Title: Homo sapiens SNX4, Sorting nexin-4 (entries 1 to 287 of 574)

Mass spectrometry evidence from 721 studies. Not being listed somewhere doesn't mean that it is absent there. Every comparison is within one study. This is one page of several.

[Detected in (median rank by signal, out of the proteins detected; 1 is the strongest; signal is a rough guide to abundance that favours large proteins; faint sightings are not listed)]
ovary; #190 of 2300 (1 study)
LGG275 astrocytoma cells; #450 of 5300 (1 study)
oocytes; #360 of 1900 (1 study)
germinal vesicle oocytes; #900 of 6000 (1 study)
cardiac organoids; #950 of 6600 (1 study)
NIH:OVCAR-3 cells; #900 of 4900 (1 study)
2-cell embryo; #1100 of 6100 (1 study)
CA1 region of hippocampus; #1000 of 5300 (1 study)
anus; #730 of 2600 (1 study)
temporal cortex; #1100 of 4800 (2 studies, 970 to 1200)
prefrontal cortex; #1100 of 5000 (2 studies, 890 to 1400)
SaOS-2 cells; #1200 of 5400 (2 studies, 710 to 1700)
synovial membrane; #1400 of 7000 (1 study)
perirhinal cortex; #1200 of 4900 (1 study)
kidney tubules; #1200 of 5000 (1 study)
SNU-387 cells; #1400 of 6300 (2 studies, 570 to 2100)
hippocampus; #1100 of 4200 (3 studies, 1100 to 1800)
SK-MEL-28 cells; #1800 of 11000 (1 study)
intestinal organoid monolayers (Homo sapiens with microbial community); #1500 of 6300 (1 study)
cultured adipocytes; #1400 of 6000 (1 study)
NCI-H660 cells; #1800 of 9500 (1 study)
entorhinal cortex; #1300 of 4800 (1 study)
glioma stem cells; #1700 of 7000 (3 studies, 1500 to 3500)
iPSC-derived dopaminergic neurons; #1800 of 8800 (1 study)
MEL202 R625G-DEG cells; #1800 of 7900 (1 study)
BT-549 cells; #1700 of 7000 (3 studies, 1500 to 2300)
kidney tubulointerstitium; #1700 of 6800 (1 study)
NB1 cells; #1800 of 8300 (2 studies, 1500 to 2200)
CaOV3 cells; #1400 of 5000 (1 study)
Caco-2 cells; #1400 of 4900 (6 studies, 800 to 3600)
middle temporal gyrus; #1200 of 3200 (1 study)
QH cells; #1200 of 3500 (1 study)
premotor cortex; #1300 of 3700 (1 study)
iPSC-derived midbrain progenitor cells; #1800 of 6700 (1 study)
temporal lobe; #1300 of 3800 (1 study)
NCI-H292 cells; #1700 of 6000 (1 study)
MNT-1 cells; #1700 of 5800 (2 studies, 1000 to 2300)
iPSC-derived neurons; #1800 of 6900 (5 studies, 1100 to 3000)
cultured breast cell line; #1900 of 6900 (1 study)
iPSC-derived retinal pigment epithelium; #1900 of 7600 (1 study)
duodenum; #770 of 1200 (1 study)
medulloblastoma tumor; #2100 of 8300 (1 study)
cerebral cortex; #1700 of 5500 (5 studies, 1500 to 2800)
brain; #1600 of 4900 (4 studies, 850 to 2300)
iPSC-derived neural cells; #2100 of 8300 (1 study)
sensorimotor cortex; #1300 of 3200 (1 study)
LS174T cells; #1800 of 6000 (1 study)
kidney; #1500 of 3900 (5 studies, 1100 to 1900)
luminal progenitor cells; #1800 of 5800 (1 study)
iPSC-derived cortical neurons; #1800 of 5500 (2 studies, 520 to 3000)
cortical organoids; #1700 of 4900 (4 studies, 1300 to 2000)
kidney cortex; #1600 of 4600 (2 studies, 1600 to 1700)
microglia; #2100 of 7200 (1 study)
induced neurons; #1800 of 5900 (5 studies, 1300 to 2100)
ES-2 cells; #1700 of 4800 (1 study)
iPSC-derived endothelial cells; #2000 of 6700 (1 study)
LX-2 cells; #2100 of 7300 (2 studies, 1800 to 2400)
SK-MEL-239 cells; #1700 of 4700 (1 study)
SK-OV-3 cells; #1700 of 4900 (2 studies, 1300 to 2200)
jejunal enterocytes; #2000 of 6200 (1 study)
colon goblet cells; #2100 of 6800 (1 study)
GSC456 glioblastoma stem cells; #2100 of 7000 (1 study)
articular chondrocytes; #2200 of 7200 (1 study)
substantia nigra; #1800 of 5000 (2 studies, 1600 to 2100)
mammary epithelial and breast cancer cell lines; #1700 of 4300 (1 study)
iPSC-derived neuronal cells; #2300 of 7600 (1 study)
parietal cortex; #1600 of 3700 (1 study)
fibroblasts (Homo sapiens with Murine respirovirus); #2200 of 7300 (1 study)
glioblastoma stem cells; #1500 of 3400 (1 study)
foreskin fibroblasts; #2200 of 7200 (1 study)
U251 cells; #1900 of 5400 (3 studies, 1800 to 2100)
dermal fibroblasts; #2000 of 5800 (7 studies, 1500 to 3500)
HCCLM3 cells; #2000 of 5800 (1 study)
iPSC-derived microglia; #2100 of 6500 (3 studies, 2100 to 2600)
neural stem cells; #2400 of 8400 (2 studies, 850 to 4000)
SCaBER cells; #1900 of 5400 (1 study)
iPSC-derived midbrain dopaminergic neurons; #2200 of 6800 (2 studies, 2000 to 2300)
lung microvascular endothelial cells; #1800 of 4600 (1 study)
osteoblasts; #2200 of 7100 (1 study)
DAOY cells; #2000 of 5900 (2 studies, 2000 to 2100)
retinal pigment epithelium; #2300 of 7100 (1 study)
Mast97 cells; #2500 of 8700 (1 study)
OVSAHO cells; #1900 of 5000 (1 study)
head and neck squamous cell carcinoma tumor; #2600 of 9200 (1 study)
midbrain organoids; #1800 of 4400 (2 studies, 1500 to 2100)
urothelial cells; #2400 of 7500 (1 study)
renal proximal tubular epithelial cells; #2400 of 7500 (1 study)
kidney tubular epithelial cells; #2600 of 9200 (1 study)
SH-SY5Y cells; #2400 of 7500 (13 studies, middle half 2000 to 3300)
intestine; #1400 of 2600 (1 study)
KURAMOCHI cells; #2000 of 5100 (1 study)
renal proximal tubular epithelial cells (Homo sapiens with BK polyomavirus); #2400 of 7500 (1 study)
placenta barrier model; #2400 of 7000 (1 study)
ovarian clear cell carcinoma cells; #2200 of 6100 (1 study)
LS180 cells; #3000 of 11000 (1 study)
LS1034 cells; #2500 of 7900 (1 study)
A-498 cells; #2400 of 7400 (1 study)
patient-derived tumoroids; #2300 of 6600 (1 study)
fibroblastic foci; #1500 of 2700 (1 study)
OV81.2 cells; #2400 of 7200 (1 study)
skull; #1600 of 3300 (1 study)
A2780 cells; #2500 of 7300 (3 studies, 2000 to 2500)
urothelial cells (Homo sapiens with BK polyomavirus); #2500 of 7500 (1 study)
coronary artery smooth muscle cells; #1700 of 3600 (2 studies, 1700 to 1800)
HFFF-TERT fibroblasts (Homo sapiens with Human betaherpesvirus 5); #2400 of 7000 (2 studies, 2100 to 2700)
D283 Med cells; #2800 of 9600 (1 study)
mitral valve; #1600 of 3000 (1 study)
testis; #2200 of 5700 (1 study)
glioblastoma cells; #2400 of 6800 (4 studies, 2300 to 2500)
pheochromocytoma cells; #1800 of 3600 (1 study)
HEK293T cells (Homo sapiens with Severe acute respiratory syndrome coronavirus 2); #2100 of 5200 (1 study)
trophectoderm-like cells; #2700 of 8600 (1 study)
OVCAR-8 cells; #2300 of 6300 (2 studies, 2300 to 2400)
Huh7 cells (Homo sapiens with SARS coronavirus); #2400 of 6500 (1 study)
cervical squamous cell carcinoma cells; #2300 of 6300 (1 study)
HUVEC; #2500 of 7500 (4 studies, 2200 to 3000)
skin; #2100 of 5000 (4 studies, 2000 to 3300)
medulloblastoma; #2600 of 7700 (2 studies, 2000 to 3100)
Hs 578T cells; #2200 of 5600 (2 studies, 1500 to 2900)
temporal artery; #1900 of 4200 (1 study)
BxPC-3 cells; #1700 of 3400 (2 studies)
valve interstitial cells; #2600 of 7600 (1 study)
hESC-derived organoids; #2500 of 7200 (1 study)
GAMG cells; #2500 of 7000 (2 studies, 1900 to 3000)
synovial fibroblasts; #2300 of 6000 (1 study)
SK-N-BE(2)-C cells; #2100 of 4700 (1 study)
MAST109 cells; #2800 of 8700 (1 study)
IGROV1 cells; #2200 of 5200 (1 study)
trigeminal ganglion; #1400 of 2300 (1 study)
HFF-1 cells (Homo sapiens with Monkeypox virus); #1700 of 3000 (1 study)
liver sinusoidal endothelial cells; #2500 of 6800 (1 study)
fibroblasts (Homo sapiens with human cytomegalovirus); #2500 of 6600 (1 study)
frontal cortex; #1900 of 3900 (4 studies, 1100 to 2500)
Huh7 cells (Homo sapiens with MERS coronavirus); #2500 of 6900 (1 study)
colorectal tumor; #2400 of 6100 (3 studies, 2200 to 2900)
pancreatic cancer cells; #2600 of 7000 (2 studies, 1800 to 3300)
occipital cortex; #1900 of 3800 (1 study)
adrenal gland; #2500 of 6900 (2 studies, 2000 to 3100)
lung adenocarcinoma cells; #2600 of 7100 (2 studies, 2200 to 3000)
colorectal cancer organoids; #2400 of 6300 (2 studies, 1400 to 3400)
telencephalic organoids; #2300 of 5900 (1 study)
blastocyst; #2300 of 5800 (1 study)
mesenchymal stem cells; #2600 of 7200 (2 studies, 2500 to 2700)
EGI-1 cells; #2300 of 5800 (1 study)
intestinal epithelial cell monolayers; #2300 of 5500 (1 study)
Huh7 cells; #2600 of 7400 (9 studies, middle half 2600 to 4100)
platelets; #1900 of 3800 (2 studies, 1600 to 2200)
bone marrow mesenchymal stromal cells; #2100 of 4800 (2 studies, 2100 to 2200)
jejunal mucosa; #2500 of 6400 (1 study)
MRC-5 cells (Homo sapiens with Simian adenovirus Y25 with Severe acute respiratory syndrome coronavirus 2); #2400 of 5900 (1 study)
fibroblasts; #2600 of 6800 (5 studies, 1700 to 3200)
N/TERT-1 keratinocytes; #2600 of 6900 (1 study)
colon; #2100 of 4400 (4 studies, 1600 to 2800)
T-REx-293 cells; #2600 of 7100 (2 studies, 2100 to 3200)
MelJuSo cells; #2600 of 6700 (1 study)
KCNR cells; #2900 of 8700 (1 study)
lung; #2400 of 5800 (5 studies, 1800 to 3300)
MRC-5 cells; #2200 of 4700 (2 studies, 1900 to 2400)
melanoma; #2700 of 7400 (2 studies, 2300 to 3100)
osteosarcoma cells; #2700 of 7100 (1 study)
cancer-associated fibroblasts; #2600 of 6700 (2 studies, 2300 to 2800)
cerebellum; #1900 of 3700 (5 studies, 1100 to 2000)
1321N1 cells; #3300 of 11000 (1 study)
GP2d cells; #2500 of 6200 (1 study)
astrocytes; #2400 of 5600 (1 study)
choroid plexus organoids; #2500 of 6300 (1 study)
kidney organoids; #2100 of 4200 (1 study)
SW1463 cells; #3000 of 8600 (1 study)
PNT1A cells; #2300 of 5300 (1 study)
trophoblast stem cells; #2100 of 4400 (1 study)
white matter; #2300 of 5200 (2 studies, 2100 to 2600)
cardiac fibroblasts; #2000 of 3900 (1 study)
MCF-7 cells; #2600 of 6600 (17 studies, middle half 2200 to 3500)
T24 cells; #2900 of 7700 (2 studies, 2500 to 3200)
Hep3B2.1-7 cells; #2600 of 6600 (1 study)
HFFF-TERT fibroblasts; #2700 of 6900 (2 studies, 2500 to 2900)
endothelial colony forming cells; #3000 of 8300 (1 study)
exocrine pancreas; #2700 of 6700 (1 study)
dermal microvascular endothelial cells; #2700 of 6700 (2 studies)
OE33 cells; #2200 of 4600 (2 studies, 1100 to 3400)
UM-UC-3 cells; #2100 of 4100 (2 studies, 1700 to 2600)
stem cell-derived islets; #2200 of 4700 (1 study)
mesangial cells; #2700 of 6800 (1 study)
ARPE-19 cells; #2700 of 6600 (2 studies)
naive pluripotent stem cells; #2200 of 4300 (1 study)
HFFF-TERT fibroblasts (Homo sapiens with Vaccinia virus); #2700 of 6900 (2 studies, 2600 to 2900)
neurons; #2500 of 5800 (1 study)
H1299 cells; #2800 of 7300 (3 studies, 2100 to 3900)
cerebral organoids; #2700 of 6500 (6 studies, 1600 to 3800)
brainstem; #2100 of 4000 (1 study)
occipital artery; #2200 of 4200 (1 study)
infrarenal aorta; #1600 of 2300 (1 study)
SNU-423 cells; #2700 of 6600 (1 study)
liver endothelial cells; #3100 of 8400 (1 study)
colon mucosa; #2200 of 4200 (3 studies, 1200 to 2300)
spleen; #1900 of 3200 (1 study)
liver spheroids; #2600 of 5900 (1 study)
KGN cells; #2200 of 4100 (3 studies, 2000 to 2300)
blood platelets; #2000 of 3700 (2 studies, 1900 to 2200)
Merkel cell carcinoma xenograft tumor (Homo sapiens with Mus musculus); #3500 of 11000 (1 study)
HT-29 cells; #3100 of 8300 (4 studies, 2600 to 3600)
hTERT RPE-1 cells; #3000 of 7800 (2 studies, 2900 to 3100)
glioblastoma tumor; #1900 of 3100 (1 study)
embryoid bodies; #2900 of 7200 (1 study)
iPSC-derived macrophages; #2300 of 4500 (4 studies, 2000 to 2600)
bronchoalveolar lavage fluid; #2300 of 4600 (1 study)
PSN1 cells; #3200 of 8900 (1 study)
bone marrow mesenchymal stem cells; #2500 of 5500 (2 studies, 2500 to 2600)
monocyte-derived mature dendritic cells (Homo sapiens with Human alphaherpesvirus 2); #2100 of 3900 (1 study)
lung endothelial cells; #3200 of 8500 (1 study)
prostate tumor orthograft (Homo sapiens with Mus musculus); #1900 of 3000 (1 study)
THP-1 cells; #2300 of 4400 (3 studies, 2200 to 4600)
MCF10A cells; #2900 of 7200 (5 studies, 2800 to 4200)
OE19 cells; #2000 of 3200 (1 study)
hepatic stellate cells; #2800 of 6400 (1 study)
lentoid bodies; #3200 of 8700 (1 study)
SK-MEL-2 cells; #2800 of 6600 (1 study)
cardiac endothelial cells; #3200 of 8400 (1 study)
HEK293 Flp-In cells; #3200 of 8400 (1 study)
pancreatic islets; #2600 of 5800 (2 studies, 2500 to 2700)
pancreatic duct-like organoids; #2500 of 5200 (2 studies, 2100 to 2900)
granulosa cells; #2500 of 5200 (2 studies, 2200 to 2800)
jejunal enteroids; #2900 of 6700 (1 study)
astrocytes (Homo sapiens with Human immunodeficiency virus 1 with Severe acute respiratory syndrome coronavirus 2); #2600 of 5600 (1 study)
cholangiocytes; #3000 of 7500 (1 study)
HEK293 cells; #3000 of 7100 (30 studies, middle half 2600 to 3600)
SNU-C5 cells (Homo sapiens with Escherichia coli); #3400 of 9100 (1 study)
aortic endothelial cells; #3300 of 8600 (1 study)
dermal lymphatic endothelial cells; #2400 of 4600 (1 study)
LPS141 cells; #2900 of 6600 (1 study)
T47D cells; #2700 of 5900 (3 studies, 2500 to 3900)
podocytes; #1900 of 2900 (1 study)
monocyte-derived mature dendritic cells; #2200 of 3900 (1 study)
blood outgrowth endothelial cells; #3200 of 8300 (1 study)
keratinocytes; #2200 of 3800 (1 study)
HEK293T cells; #2800 of 6400 (26 studies, middle half 2500 to 3400)
skin fibroblasts; #2400 of 4500 (5 studies, 1400 to 3100)
astrocytes (Homo sapiens with Severe acute respiratory syndrome coronavirus 2); #2700 of 5600 (1 study)
SNU-C5 cells; #3200 of 8000 (1 study)
mature monocyte-derived dendritic cells (Homo sapiens with human herpesvirus 2); #2200 of 3800 (1 study)
MDA-MB-415 cells; #2300 of 4000 (1 study)
NALM-6 cells; #3200 of 8100 (1 study)
fibroblasts (Homo sapiens with Human betaherpesvirus 5); #3000 of 6900 (1 study)
giant cell tumor of bone cells; #3000 of 7000 (1 study)
A1847 cells; #2400 of 4400 (1 study)
cartilage chondrocytes; #2000 of 3100 (1 study)
gingival fibroblasts (Homo sapiens with Human alphaherpesvirus 1); #2600 of 5200 (1 study)
WM239A cells; #3000 of 7200 (1 study)
kidney endothelial cells; #3300 of 8500 (1 study)
MV4-11 cells; #3200 of 8100 (2 studies, 2900 to 3500)
QBI-293 cells; #3000 of 7000 (1 study)
Ewing sarcoma xenograft tumors (Homo sapiens with Mus musculus); #2700 of 5600 (1 study)
pancreas; #2900 of 6300 (2 studies, 2400 to 3300)
monocyte-derived macrophages; #2700 of 5700 (4 studies, 2300 to 3100)
BT-20 cells; #2800 of 6000 (2 studies, 2400 to 3200)
OECM-1 cells; #3000 of 6700 (1 study)
SUM159PT cells; #2700 of 5600 (5 studies, 2400 to 3600)
pericytes (Homo sapiens with Severe acute respiratory syndrome coronavirus 2); #2900 of 6500 (1 study)
pancreatic tumor; #3300 of 8200 (2 studies, 3100 to 3500)
HMC3 cells; #3300 of 8100 (2 studies, 2800 to 3700)
A375 cells; #2800 of 6000 (12 studies, middle half 2700 to 3100)
olfactory bulb; #2000 of 3000 (2 studies, 1800 to 2200)
pericytes; #2900 of 6500 (1 study)
enteroids; #2900 of 6300 (1 study)
transplanted colon organoids; #2500 of 4700 (1 study)
Flp-In 293 cells; #3200 of 7700 (1 study)
iPSC-derived astrocytes (Homo sapiens with JC polyomavirus); #3200 of 7600 (1 study)
monocyte-derived mature dendritic cells (Homo sapiens with Human alphaherpesvirus 1); #2300 of 3900 (1 study)
brain endothelial cells; #3400 of 8500 (1 study)
iPSC-derived astrocytes; #3000 of 6800 (4 studies, 2100 to 4400)
double-positive cells; #2800 of 5800 (1 study)
breast tumor; #2700 of 5400 (2 studies, 1800 to 3700)
BJ-5ta cells; #3000 of 6400 (1 study)
pericytes (Homo sapiens with Human immunodeficiency virus 1 with Severe acute respiratory syndrome coronavirus 2); #3000 of 6500 (1 study)
THP-1 macrophages (Homo sapiens with Vaccinia virus); #3200 of 7200 (1 study)
HCC1937 cells; #2400 of 4100 (1 study)
Purkinje cells; #2200 of 3400 (1 study)
dentate gyrus; #2600 of 4900 (1 study)
colon cancer cells; #2900 of 6100 (1 study)
AC16 cells; #3000 of 6500 (2 studies, 2400 to 3700)
primary hepatocytes; #2800 of 5400 (2 studies, 2300 to 3200)
HEK293A cells; #2500 of 4400 (1 study)
MDA-MB-231 cells; #2900 of 5900 (19 studies, middle half 2300 to 3400)
JHOC-5 cells; #3100 of 6900 (2 studies, 2000 to 4300)
MDA-MB-468 cells; #3100 of 6700 (3 studies, 1800 to 3300)
tumor; #3000 of 6200 (1 study)
HAP1 cells; #3200 of 7100 (10 studies, middle half 3100 to 4000)